Wwc3 – WWC family member 3, Rattus norvegicus

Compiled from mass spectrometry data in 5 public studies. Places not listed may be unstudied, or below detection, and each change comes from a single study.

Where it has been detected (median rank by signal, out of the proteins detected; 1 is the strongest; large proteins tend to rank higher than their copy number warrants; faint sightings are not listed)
  cardiac fibroblasts; no. 1400 of 2800 (1 study)
  INS-1E cells; no. 3700 of 10000 (1 study)
  heart primordium; no. 3600 of 7200 (1 study)
  primitive heart tube; no. 3600 of 7100 (1 study)
  heart; no. 4300 of 6700 (1 study)

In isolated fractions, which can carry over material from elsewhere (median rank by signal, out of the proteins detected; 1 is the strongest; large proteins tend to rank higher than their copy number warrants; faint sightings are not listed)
  INS-1E cells, cytoplasm; no. 1900 of 6800 (1 study)

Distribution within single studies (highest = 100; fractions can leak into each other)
  fractions of INS-1E cells: cytoplasm 100, nucleus 44, whole 39, membranes 11

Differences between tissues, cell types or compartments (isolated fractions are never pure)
  cardiac fibroblasts vs cardiomyocytes, in Rattus norvegicus: 3× higher (n=3)
  cytoplasm vs total lysate, in Rattus norvegicus INS-1E cells: 1.9× higher (n=3)
  membrane fraction vs total lysate, in Rattus norvegicus INS-1E cells: 4× lower (n=3)

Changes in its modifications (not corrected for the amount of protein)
  S401 phosphorylation (M0R8P6): TPA vs untreated, in differentiated rat L6 myotubes: 2× higher (n=3)
  S478 phosphorylation (M0R8P6): hyperosmotic stress vs untreated, in differentiated rat L6 myotubes: 3× higher (n=3)
  S598 phosphorylation (M0R8P6): hyperosmotic stress vs untreated, in differentiated rat L6 myotubes: 2.4× lower (n=3)
  S602 phosphorylation (M0R8P6): hyperosmotic stress vs untreated, in differentiated rat L6 myotubes: 2.4× lower (n=3)